# typA – GTP-binding protein in Rhizobium favelukesii

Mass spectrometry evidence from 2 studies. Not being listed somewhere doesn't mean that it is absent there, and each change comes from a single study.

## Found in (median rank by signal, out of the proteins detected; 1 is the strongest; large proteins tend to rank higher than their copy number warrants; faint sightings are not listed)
- cultured cells; #290 of 3300 (1 study)

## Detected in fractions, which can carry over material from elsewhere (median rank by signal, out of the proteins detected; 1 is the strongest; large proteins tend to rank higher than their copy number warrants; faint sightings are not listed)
- cultured cells, membranes; #110 of 2800 (1 study)
- cultured cells, cytosol; #280 of 1800 (1 study)